**CDK2-associated and cullin domain-containing protein 1 (CACUL1), Homo sapiens**

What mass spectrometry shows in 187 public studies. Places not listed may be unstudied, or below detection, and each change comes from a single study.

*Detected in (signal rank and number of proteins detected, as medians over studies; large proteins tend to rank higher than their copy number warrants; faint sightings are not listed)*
• HEK293 Flp-In cells	#980 of 8400 (1 study)
• HCT-15 cells	#1200 of 5900 (2 studies, 480 to 1900)
• patient-derived tumoroids	#1700 of 6600 (1 study)
• T-REx-293 cells	#2200 of 8900 (1 study)
• hTERT RPE-1 cells	#2200 of 7800 (2 studies, 260 to 4200)
• LM2 cells	#2600 of 7400 (1 study)
• cultured breast cell line	#2900 of 6900 (1 study)
• HFFF-TERT fibroblasts (Homo sapiens with human cytomegalovirus)	#3000 of 7300 (1 study)
• HPAC cells	#3000 of 6100 (1 study)
• SK-N-BE(2) cells	#3300 of 7600 (1 study)
• cancer cell lines	#3200 of 6600 (1 study)
• umbilical vein endothelial cells	#3100 of 6500 (1 study)
• HEK293A cells	#2600 of 4400 (1 study)
• LS180 cells	#4100 of 11000 (1 study)
• head and neck squamous cell carcinoma tumor	#3800 of 9200 (1 study)
• iPSC-derived midbrain progenitor cells	#3300 of 6700 (1 study)
• cancer-associated fibroblasts	#3300 of 6700 (2 studies, 2900 to 3700)
• PSN1 cells	#4000 of 8900 (1 study)
• SNU-C5 cells (Homo sapiens with Escherichia coli)	#4000 of 9100 (1 study)
• THP-1 cells	#3600 of 7100 (1 study)
• SNU-C5 cells	#3900 of 8000 (1 study)
• HCT116 cells	#3700 of 7200 (13 studies, middle half 3500 to 3900)
• SCaBER cells	#3200 of 5400 (1 study)
• Panc 10.05 cells	#3300 of 5500 (1 study)
• MelJuSo cells	#3600 of 6700 (1 study)
• THP-1 macrophages	#3800 of 7100 (1 study)
• HT-29 cells	#4100 of 8300 (4 studies, 2400 to 5700)
• SCC13 cells	#3000 of 4400 (1 study)
• monocyte-derived macrophages	#3500 of 5700 (1 study)
• THP-1 macrophages (Homo sapiens with Vaccinia virus)	#3900 of 7200 (1 study)
• iPSC-derived cardiomyocytes	#4400 of 8600 (2 studies, 2000 to 6700)
• renal proximal tubular epithelial cells	#4100 of 7500 (1 study)
• HMC3 cells	#4300 of 8100 (2 studies, 4000 to 4500)
• renal proximal tubular epithelial cells (Homo sapiens with BK polyomavirus)	#4100 of 7500 (1 study)
• colorectal cancer organoids	#3800 of 6200 (1 study)
• SUM159PT cells	#3800 of 6400 (1 study)
• breast tumor	#3400 of 4900 (1 study)
• U2OS cells	#4100 of 7400 (7 studies, 2100 to 6400)
• fibroblasts (Homo sapiens with Human betaherpesvirus 5)	#4000 of 6900 (1 study)
• Flp-In 293 cells	#4200 of 7700 (1 study)
• HMy2.C1R cells	#4300 of 7700 (1 study)
• K029A cells	#3900 of 6600 (1 study)
• U937 cells	#4000 of 6800 (2 studies, 3800 to 4200)
• K562 cells	#4400 of 8100 (3 studies, 4000 to 5100)
• urothelial cells	#4200 of 7500 (1 study)
• GAMG cells	#4000 of 6600 (1 study)
• T-ALL cells	#4300 of 7500 (1 study)
• MDA-MB-468 cells	#4700 of 8800 (2 studies, 4600 to 4700)
• DLD-1 cells	#4700 of 8900 (3 studies, 4600 to 5400)
• Jurkat cells	#4400 of 7600 (4 studies, 3700 to 5400)
• MIA PaCa-2 cells	#4200 of 7000 (3 studies, 3400 to 4500)
• organotypic epidermis	#4100 of 6700 (1 study)
• urothelial cells (Homo sapiens with BK polyomavirus)	#4400 of 7500 (1 study)
• SW480 cells	#4700 of 8500 (3 studies, 3600 to 5100)
• RKO cells	#4300 of 7200 (2 studies, 3700 to 4900)
• induced pluripotent stem cells	#4600 of 8000 (3 studies, 4000 to 5500)
• Huh7 cells (Homo sapiens with MERS coronavirus)	#4200 of 6900 (1 study)
• colon cancer cells	#4000 of 6100 (1 study)
• MCF7 and T47D cells	#4400 of 7400 (1 study)
• HEK293 cells	#4700 of 8200 (10 studies, middle half 3900 to 5400)
• MCF-7 cells	#4600 of 7800 (9 studies, middle half 4500 to 5400)
• NALM-6 cells	#4700 of 8100 (1 study)
• A549 cells (Homo sapiens with Simian adenovirus Y25 with Severe acute respiratory syndrome coronavirus 2)	#4200 of 6400 (1 study)
• MDA-MB-231 cells	#4600 of 7700 (7 studies, 910 to 6100)
• Ramos cells	#4400 of 6800 (1 study)
• U1 cells (Homo sapiens with Human immunodeficiency virus 1)	#4200 of 6400 (1 study)
• HEK293T cells	#4500 of 7200 (12 studies, middle half 3600 to 4600)
• MEL202 R625G-DEG cells	#4700 of 7900 (1 study)
• differentiated neural progenitor cells	#4100 of 5900 (1 study)
• fibroblasts (Homo sapiens with human cytomegalovirus)	#4400 of 6600 (1 study)
• microglia	#4600 of 7200 (1 study)
• HaCaT cells	#5100 of 9000 (2 studies, 4700 to 5500)
• RCC4 cells	#4300 of 6300 (1 study)
• 1321N1 cells	#5600 of 11000 (1 study)
• Caco-2 cells	#4700 of 7400 (1 study)
• A549 cells	#4900 of 8000 (7 studies, 3500 to 5600)
• Calu-3 cells (Homo sapiens with Severe acute respiratory syndrome coronavirus 2)	#4700 of 7400 (3 studies)
• SW620 cells	#4900 of 7900 (1 study)
• Calu-3 cells	#4700 of 7400 (2 studies, 4700 to 4800)
• A2780 cells	#4800 of 7600 (2 studies, 4600 to 5000)
• OCI-Ly1 cells	#4900 of 7900 (1 study)
• A375 cells	#5100 of 8600 (2 studies, 5000 to 5200)
• IMR-90 cells	#4800 of 7500 (1 study)
• Caco-2 cells (Homo sapiens with Severe acute respiratory syndrome coronavirus 2)	#4800 of 7400 (1 study)
• 293T cells	#4800 of 7600 (1 study)
• 293T cells (Homo sapiens with Severe acute respiratory syndrome coronavirus 2)	#4800 of 7600 (1 study)
• MM.1S cells	#4700 of 7000 (3 studies, 2600 to 4800)
• A431 cells	#5000 of 7900 (1 study)
• embryonic stem cells	#5300 of 9000 (3 studies, 4900 to 5800)
• Huh7 cells	#4900 of 7600 (5 studies, 4100 to 5300)
• HepG2 cells	#5100 of 8400 (4 studies, 2800 to 5600)
• HAP1 cells	#4900 of 7400 (4 studies, 3700 to 6300)
• PANC-1 cells	#5000 of 7800 (3 studies, 3700 to 5300)
• fibroblasts	#4700 of 6800 (1 study)
• PC-3 cells	#5400 of 9000 (1 study)
• lymphoma cell lines	#5500 of 9100 (1 study)
• foreskin fibroblasts	#5400 of 9000 (1 study)
• Huh7 cells (Homo sapiens with Severe acute respiratory syndrome coronavirus 2)	#5000 of 7600 (1 study)
• mobilized peripheral blood CD34+ cells	#5300 of 8300 (1 study)
• SH-SY5Y cells	#5400 of 8400 (6 studies, 4800 to 6200)
• kidney tubular epithelial cells	#5600 of 9200 (1 study)
• 1BR3-hTERT cells	#5000 of 7400 (1 study)
• trophectoderm-like cells	#5500 of 8600 (1 study)
• 22Rv1 cells	#5100 of 7300 (1 study)
• HT-1080 cells	#5600 of 8900 (1 study)
• KYSE-270 cells	#5400 of 8300 (1 study)
• leukemic stem/progenitor cells	#5300 of 7800 (1 study)
• melanoma cells	#5200 of 7400 (1 study)
• SW1463 cells	#5600 of 8600 (1 study)
• NCI-H1975 cells	#5500 of 7900 (1 study)
• SK-MEL-28 cells	#6500 of 11000 (1 study)
• ARPE-19 cells	#5800 of 8300 (1 study)
• iPSC-derived neural cells	#5800 of 8300 (1 study)
• lentoid bodies	#6000 of 8700 (1 study)
• colorectal tumor	#6500 of 10000 (1 study)
• embryoid bodies	#6400 of 9500 (1 study)
• Merkel cell carcinoma xenograft tumor (Homo sapiens with Mus musculus)	#7200 of 11000 (1 study)

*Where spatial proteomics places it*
• cytosol	U2OS cells, SGBS preadipocytes, A549 cells
• nucleus	NCI-H1975 cells, NCI-H2009 cells

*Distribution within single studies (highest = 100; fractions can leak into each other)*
• SUM185PE cells 100, MDA-MB-468 cells 74, HCC2157 cells 67, HCC1599 cells 67, down to BT-549 cells 54
• HT-29 cells 100, RKO cells 65, induced pluripotent stem cells 56
• HPAC cells 100, Panc 10.05 cells 74, MIA PaCa-2 cells 68, PANC-1 cells 57, down to SW1990 cells 23

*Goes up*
• EBV infection (2 days) vs uninfected — primary B cells isolated from human peripheral blood and cultured — 1.8-fold (n=3)
• EBV infection (4 days) vs uninfected — primary B cells isolated from human peripheral blood and cultured — 1.8-fold (n=3)
• EBV infection (7 days) vs uninfected — primary B cells isolated from human peripheral blood and cultured — 1.9-fold (n=3)
• FBL knockdown vs scrambled control, 48 h — cultured human cells — 3.1-fold (n=3)
• FBL knockdown vs scrambled control, 96 h — cultured human cells — 3-fold (n=3)
• heat shock vs control — crude chromatin fraction of human HEK293 cells — 3.6-fold (n=3)
• heat shock followed by recovery vs control — crude chromatin fraction of human HEK293 cells — 2.7-fold (n=3)
• day 4 vs day 0 of neuronal differentiation — H9 human embryonic stem cells differentiating into induced neurons by NGN2 induction — 1.3-fold (n=2)
• iPSC 201B7 vs parental dermal fibroblasts — human induced pluripotent stem cells 201B7 vs human dermal fibroblasts HDF1388 in culture — 2.9-fold (n=3)
• hydroxychloroquine vs water control — human MIA PaCa-2 pancreatic cancer cells — quantified only in HCQ (n=3)
• 5 uM brequinar (7 days) vs DMSO — human PaTu-8902 pancreatic cancer cells — 1.4-fold (n=3)
• hypoxia (1% O2, 24 h) vs normoxia (20% O2, 24 h) — primary proximal tubular epithelial cells cultured from human kidney — 1.3-fold (n=3)
• rosiglitazone vs DMSO (8 days) — in vitro differentiated human SGBS adipocytes — 1.8-fold (n=3)
• 10 µM TBBPS vs DMSO (8 days) — in vitro differentiated human SGBS adipocytes — 1.9-fold (n=4)
• 10 µM TCBPS vs DMSO (8 days) — in vitro differentiated human SGBS adipocytes — 1.6-fold (n=4)

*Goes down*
• 22Rv1 prostate cancer cells vs benign RWPE-1 cells, both in MEM — human 22Rv1 prostate cancer cells vs human RWPE-1 benign prostate epithelial cells — 1.5-fold (n=3)
• shRPL3 with RPL3L expression vs parental RPL3-expressing cells, both with doxycycline for 8 days — human AC16 cardiomyocyte cell line cells — 1.6-fold (n=3)
• LIN28B siRNA vs non-targeting control siRNA — human Daoy medulloblastoma cells — 1.6-fold (n=3)
• polychromatophilic stage vs late basophilic stage — FACS-sorted erythroid cells from in vitro differentiation of human CD34+ hematopoietic stem and progenitor cells — 1.6-fold (n=4)
• doxycycline-induced EWSR1-FLI1 knockdown vs untreated — human EW-1 Ewing sarcoma cells with doxycycline-inducible EWSR1-FLI1 shRNA — 1.6-fold (n=3)
• cysteine-free medium vs complete medium (24 h) — human HEK293T cells — 1.7-fold (n=4)
• narciclasine (24 h) vs DMSO — human HMC3 microglial cells — 1.9-fold (n=3)
• day 4 of differentiation vs day 0 iPSCs — human Ff-I01 iPSCs differentiated into hepatocyte-like cells in 2D culture — 1.6-fold (n=2)
• day 7 of differentiation vs day 0 iPSCs — human Ff-I01 iPSCs differentiated into hepatocyte-like cells in 2D culture — 1.8-fold (n=3)
• day 9 of differentiation vs day 0 iPSCs — human Ff-I01 iPSCs differentiated into hepatocyte-like cells in 2D culture — 1.5-fold (n=3)
• day 11 of differentiation vs day 0 iPSCs — human Ff-I01 iPSCs differentiated into hepatocyte-like cells in 2D culture — 1.7-fold (n=3); this study has 2 more such comparisons
• long-term estrogen-deprived (LTED) cells in their own estrogen-free medium vs parental cells in normal medium — human MCF7 breast cancer cells — 1.6-fold (n=3)
• long-term estrogen deprivation vs parental regular medium — human MCF7 breast cancer cells — 1.7-fold (n=3)
• palbociclib (7 days) vs DMSO, in serum-containing medium — human MDA-MB-231 breast cancer cells — 1.4-fold (n=2)
• palbociclib (7 days) vs DMSO, serum-free medium for the last 24 h — human MDA-MB-231 breast cancer cells — 1.4-fold (n=3)
• E14 (1 µM, 18 h) vs DMSO — human MM.1S multiple myeloma cells — 1.7-fold (n=4)
• day 59 duct-like organoids vs day 13 pancreatic progenitors — pancreatic cells differentiated in vitro from human embryonic stem cell line HUES8 — 1.3-fold (n=3)
• PC3 prostate cancer cells vs benign RWPE-1 cells, both in MEM — human PC3 prostate cancer cells vs human RWPE-1 benign prostate epithelial cells — 2-fold (n=3)
• compound T (48 h) vs DMSO — human PC3 cells — 1.7-fold (n=3)
• day 8 vs day 0 of neuronal induction, 2D culture — human ReNcell neural stem cells differentiated into neurons — 1.4-fold (n=2)
• day 18 vs day 0 of neuronal induction, 2D culture — human ReNcell neural stem cells differentiated into neurons — 1.5-fold (n=2)
• day 3 vs day 0 of neuronal induction, 3D culture — human ReNcell neural stem cells differentiated into neurons — 1.4-fold (n=2)
• 10 µM TBBPA vs DMSO (8 days) — in vitro differentiated human SGBS adipocytes — 1.6-fold (n=4)
• temozolomide for 6 days vs untreated — human U251 glioblastoma cells under continuous temozolomide treatment — 2.2-fold (n=5)
• temozolomide for 10 days vs untreated — human U251 glioblastoma cells under continuous temozolomide treatment — 1.7-fold (n=5)
• Nutlin-3a (24 h) vs DMSO, in parental cells — human U2OS osteosarcoma cells — 1.5-fold (n=10)
• EL133 vs DMSO — human U2OS cells — 1.6-fold (n=4)
• TBXT-inhibiting DARPin D4 vs control DARPin E3_5, both with non-targeting sgRNA — human UM-Chor1 chordoma cells expressing Cas9 — quantified only in control (n=3)
• aging vs control — human WI-38 fibroblast cells — 1.7-fold

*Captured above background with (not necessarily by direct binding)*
• StcE E447D pull-down vs unenriched lysate — StcE E447D mucin pull-downs from human Capan-2 pancreatic cancer cell lysate vs human Capan-2 pancreatic cancer cell lysate — 12-fold (n=3)
• BirA*-METTL16 (N-terminal) pull-down vs NLS-BirA* — streptavidin BioID pull-downs from human HEK293 T-REx Flp-In cells — quantified only in METTL16 N-term (n=3)
• EYA4-APEX vs cytosolic APEX — APEX proximity-labelling streptavidin pull-downs from human HEK293 cells expressing mu-opioid receptor — 8.3-fold (n=3)
• TurboID-PML wild type vs TurboID alone — streptavidin pull-downs from human U2OS cell lines stably expressing TurboID constructs — 2.5-fold (n=3)
• TurboID-PML 3MAS mutant vs TurboID alone — streptavidin pull-downs from human U2OS cell lines stably expressing TurboID constructs — 7.8-fold (n=3)
• MX2-TurboID fusion vs TurboID released from MX2 (T2A control), no interferon — streptavidin pull-downs of biotinylated proteins from human U87-MG cells expressing doxycycline-induced MX2 constructs with TurboID — 3.1-fold (n=4)
• MX2-TurboID fusion vs TurboID released from MX2 (T2A control), both infected with HSV-1 — streptavidin pull-downs of biotinylated proteins from human U87-MG cells expressing doxycycline-induced MX2 constructs with TurboID — 2.5-fold (n=4)

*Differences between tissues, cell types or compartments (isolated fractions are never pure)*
• HT-29 cells vs iPSCs — Homo sapiens — 1.8-fold higher (n=3)
• nucleus vs whole cell input — human neural stem cells — 1.6-fold lower (n=4)
• nucleus vs cytosol — human neural stem cells — 1.9-fold lower (n=4)